**Polar metabolites (HILIC negative mode) in human left ventricle: ischaemic cardiomyopathy without diabetes versus donor hearts**

Left ventricular muscle from hearts explanted at transplantation in non-diabetic patients with end-stage ischaemic cardiomyopathy (heart failure due to coronary artery disease) was compared with left ventricle from healthy donor hearts that were not used for transplantation. All tissue was snap-frozen within about 40 minutes of aortic cross-clamp. A targeted panel of organic acids, sugar phosphates, nucleotides and related compounds was measured by HILIC LC-MS/MS in negative ion mode.

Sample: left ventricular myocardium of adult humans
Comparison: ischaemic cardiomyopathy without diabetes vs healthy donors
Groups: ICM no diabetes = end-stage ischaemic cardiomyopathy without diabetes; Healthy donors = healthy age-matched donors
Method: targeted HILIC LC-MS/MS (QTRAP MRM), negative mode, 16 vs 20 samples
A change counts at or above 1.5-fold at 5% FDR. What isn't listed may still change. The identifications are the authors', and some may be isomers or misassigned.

Of 72 compounds tested, 2 were higher and 1 lower in “ICM no diabetes” than in “Healthy donors”.

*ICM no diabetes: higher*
name	fold	consistent_replicates
Biotin	2.3x	16/16
Fructose 1,6-bisphosphate	1.6x	15/16

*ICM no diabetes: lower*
metabolite	fold	consistent_replicates
Guanidoacetic acid	1.5x	14/16

Biotin and fructose 1,6-bisphosphate are higher in the failing hearts. Guanidinoacetic acid, the direct precursor of creatine, is lower, which fits the known loss of creatine stores in failing myocardium.